TP53BP2 (Uncharacterized protein), Gallus gallus [A0A1D5NY23]

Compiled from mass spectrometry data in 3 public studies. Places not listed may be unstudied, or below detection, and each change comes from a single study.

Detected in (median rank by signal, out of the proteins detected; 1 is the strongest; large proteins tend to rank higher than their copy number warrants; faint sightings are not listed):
- midbrain [#1700 of 5800 (1 study)]
- chondrogenic micromass culture [#3600 of 5900 (1 study)]

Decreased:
- day 15 vs day 1 of chondrogenic culture [chondrogenic micromass cultures from chicken embryonic limb bud chondroprogenitor cells]: 1.6-fold (n=3)

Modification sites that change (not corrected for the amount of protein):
- S489 phosphorylation (A0A1D5NY23): cold storage at 16 °C for 1 day vs fresh [chicken embryos (blastoderm)]: 1.6-fold lower (n=3)
- S489 phosphorylation (A0A1D5NY23): diapause (cold storage at 16 °C for about a week) vs fresh [chicken embryos (blastoderm)]: 1.7-fold lower (n=3)